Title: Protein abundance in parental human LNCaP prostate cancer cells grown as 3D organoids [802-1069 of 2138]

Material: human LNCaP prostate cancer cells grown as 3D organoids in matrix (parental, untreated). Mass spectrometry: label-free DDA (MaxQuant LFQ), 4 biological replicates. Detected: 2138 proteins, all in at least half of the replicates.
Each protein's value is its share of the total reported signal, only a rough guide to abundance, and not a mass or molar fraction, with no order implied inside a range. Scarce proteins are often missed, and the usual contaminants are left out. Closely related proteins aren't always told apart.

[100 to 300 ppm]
- ABHD10 [Q9NUJ1]
- ABHD11 [Q8NFV4]
- ACAD9 [Q9H845]
- ACBD3 [Q9H3P7]
- ACIN1 [Q9UKV3]
- ACOT1/ACOT2 [Q86TX2]
- ACTL6A [O96019]
- ACTR2 [P61160]
- ADH5 [P11766]
- ADSL [P30566]
- AFG3L2 [Q9Y4W6]
- AGK [Q53H12]
- AK3 [Q9UIJ7]
- ANXA4 [P09525]
- ANXA6 [P08133]
- AP1B1 [Q10567]
- AP2B1 [P63010]
- ARPC1A [Q92747]
- ARPC2 [O15144]
- ARPC3 [O15145]
- ASPH [Q12797]
- ASS1 [P00966]
- ATAD3A/ATAD3B [Q9NVI7]
- ATL3 [Q6DD88]
- ATP1B1 [P05026]
- ATP5F1D [P30049]
- ATP5IF1 [Q9UII2]
- ATP5MK [Q96IX5]
- ATP6V1B2 [P21281]
- ATXN10 [Q9UBB4]
- BAG6 [P46379]
- BCCIP [Q9P287]
- BLMH [Q13867]
- BOLA2 [Q9H3K6]
- BOP1 [Q14137]
- BPHL [Q86WA6]
- BROX [Q5VW32]
- BTF3L4 [Q96K17]
- BZW1 [Q7L1Q6]
- CAD [P27708]
- CARS1 [P49589]
- CBS [P35520]
- CCDC47 [Q96A33]
- CHCHD3 [Q9NX63]
- CISD1 [Q9NZ45]
- CLPP [Q16740]
- CLPX [O76031]
- CLTB [P09497]
- CMPK1 [P30085]
- CNBP [P62633]
- COA4 [Q9NYJ1]
- COPS2 [P61201]
- COPS6 [Q7L5N1]
- COPZ1 [P61923]
- CORO1B [Q9BR76]
- CPNE1 [Q99829]
- CPT1A [P50416]
- CRYZ [Q08257]
- CSNK2B [P67870]
- CTBP1 [Q13363]
- CTSZ [Q9UBR2]
- CUTA [O60888]
- CYB5R3 [P00387]
- DBN1 [Q16643]
- DCPS [Q96C86]
- DDX19B/DDX19A [Q9UMR2]
- DDX46 [Q7L014]
- DEK [P35659]
- DHRS4 [Q9BTZ2]
- DIAPH1 [O60610]
- DNAJB1 [P25685]
- DNAJB11 [Q9UBS4]
- DNAJC8 [O75937]
- DNM1L [O00429]
- DSTN [P60981]
- DTYMK [P23919]
- EBP [Q15125]
- EDF1 [O60869]
- EIF1 [P41567]
- EIF3H [O15372]
- EIF4A2 [Q14240]
- EIF4E [P06730]
- EIF5 [P55010]
- EMD [P50402]
- ENAH [Q8N8S7]
- ENDOD1 [O94919]
- ENO2 [P09104]
- ERO1A [Q96HE7]
- FADS2 [O95864]
- FAM114A1 [Q8IWE2]
- FKBP10 [Q96AY3]
- FKBP2 [P26885]
- FUS [P35637]
- GAA [P10253]
- GAR1 [Q9NY12]
- GFM1 [Q96RP9]
- GGH [Q92820]
- GMPPB [Q9Y5P6]
- GRB2 [P62993]
- GRSF1 [Q12849]
- H1-2 [P16403]
- HACD3 [Q9P035]
- HAGH [Q16775]
- HCFC1 [P51610]
- HDHD5 [Q9BXW7]
- HMBS [P08397]
- HMGB3 [O15347]
- HNRNPH2 [P55795]
- HNRNPUL1 [Q9BUJ2]
- IPO5 [O00410]
- IPO9 [Q96P70]
- IQGAP1 [P46940]
- ITGB1 [P05556]
- LACTB2 [Q53H82]
- LAMP2 [P13473]
- LSM8 [O95777]
- LTA4H [P09960]
- LYAR [Q9NX58]
- MAGOHB/MAGOH [Q96A72]
- MAP1B [P46821]
- MARCKS [P29966]
- MCM5 [P33992]
- MIPEP [Q99797]
- MIX23 [Q4VC31]
- MMAB [Q96EY8]
- MRPL37 [Q9BZE1]
- MSN [P26038]
- MTAP [Q13126]
- MTCH2 [Q9Y6C9]
- MTX2 [O75431]
- MYDGF [Q969H8]
- MYG1 [Q9HB07]
- NAA15 [Q9BXJ9]
- NAE1 [Q13564]
- NAP1L4 [Q99733]
- NAPA [P54920]
- NAPRT [Q6XQN6]
- NDRG1 [Q92597]
- NDUFA6 [P56556]
- NDUFB9 [Q9Y6M9]
- NDUFS2 [O75306]
- NDUFS5 [O43920]
- NDUFV2 [P19404]
- NIPSNAP3A [Q9UFN0]
- NLN [Q9BYT8]
- NPM3 [O75607]
- NQO1 [P15559]
- NTPCR [Q9BSD7]
- NUCB2 [P80303]
- NUDCD2 [Q8WVJ2]
- NUDT19 [A8MXV4]
- NUDT5 [Q9UKK9]
- OTUB1 [Q96FW1]
- PABPC4 [Q13310]
- PABPN1/BCL2L2 [Q86U42]
- PACSIN2 [Q9UNF0]
- PAFAH1B1 [P43034]
- PAFAH1B2 [P68402]
- PC [P11498]
- PCMT1 [P22061]
- PCNP [Q8WW12]
- PDCD4 [Q53EL6]
- PDXDC1 [Q6P996]
- PDXK [O00764]
- PEA15 [Q15121]
- PES1 [O00541]
- PFDN2 [Q9UHV9]
- PFDN6 [O15212]
- PGM1 [P36871]
- PIR [O00625]
- PLPP1 [O14494]
- PMVK [Q15126]
- PNN [Q9H307]
- POLDIP2 [Q9Y2S7]
- PPIF [P30405]
- PPP1CB [P62140]
- PPP1R2/PPP1R2B [P41236]
- PPP3CA [Q08209]
- PPT1 [P50897]
- PRKAR2A [P13861]
- PRKD1 [Q15139]
- PRUNE2 [Q8WUY3]
- PSMB2 [P49721]
- PSMB4 [P28070]
- PSMC3 [P17980]
- PTRH2 [Q9Y3E5]
- PTRHD1 [Q6GMV3]
- PUF60 [Q9UHX1]
- PYCR2 [Q96C36]
- RAB14 [P61106]
- RALY [Q9UKM9]
- RANBP2 [P49792]
- RBM39 [Q14498]
- RNASET2 [O00584]
- RNH1 [P13489]
- RO60 [P10155]
- RPA2 [P15927]
- RPA3 [P35244]
- RPF2 [Q9H7B2]
- RPL10 [P27635]
- RPS15A [P62244]
- RPS27A [P62979]
- RRS1 [Q15050]
- RTN3 [O95197]
- SARG [Q9BW04]
- SCAMP3 [O14828]
- SCARB2 [Q14108]
- SCO1 [O75880]
- SEC16A [O15027]
- SEC23A [Q15436]
- SEC23B [Q15437]
- SEC23IP [Q9Y6Y8]
- SEC24C [P53992]
- SEC61A1 [P61619]
- SEPTIN7 [Q16181]
- SEPTIN9 [Q9UHD8]
- SERPINH1 [P50454]
- SHMT1 [P34896]
- SLC16A1 [P53985]
- SLC25A4 [P12235]
- SLC25A6 [P12236]
- SMC1A [Q14683]
- SMC2 [O95347]
- SMU1 [Q2TAY7]
- SNRPA1 [P09661]
- SNRPC [P09234]
- SPTAN1 [Q13813]
- SRSF10 [O75494]
- SRSF5 [Q13243]
- SRSF6 [Q13247]
- SRSF9 [Q13242]
- SSR1 [P43307]
- SSRP1 [Q08945]
- STMN1 [P16949]
- STUB1 [Q9UNE7]
- SUPT16H [Q9Y5B9]
- TCEA1 [P23193]
- TCOF1 [Q13428]
- TFAM [Q00059]
- TICAM2/TMED7 [Q86XR7]
- TIMM50 [Q3ZCQ8]
- TIMM8A [O60220]
- TIMM8B [Q9Y5J9]
- TIMM9 [Q9Y5J7]
- TMED9 [Q9BVK6]
- TMEM33 [P57088]
- TMPO [P42166]
- TNKS1BP1 [Q9C0C2]
- TNPO1 [Q92973]
- TRA2A [Q13595]
- TRIM25 [Q14258]
- TRMT112 [Q9UI30]
- TSFM [P43897]
- TSN [Q15631]
- TSTD1 [Q8NFU3]
- TXNRD2 [Q9NNW7]
- UBA3 [Q8TBC4]
- UBE2O [Q9C0C9]
- UBE2S [Q16763]
- UCHL3 [P15374]
- UFL1 [O94874]
- UNC45A [Q9H3U1]
- VAPA [Q9P0L0]
- VPS29 [Q9UBQ0]
- XPNPEP1 [Q9NQW7]
- YBX3 [P16989]
- ZC3HAV1 [Q7Z2W4]
- ZNF207 [O43670]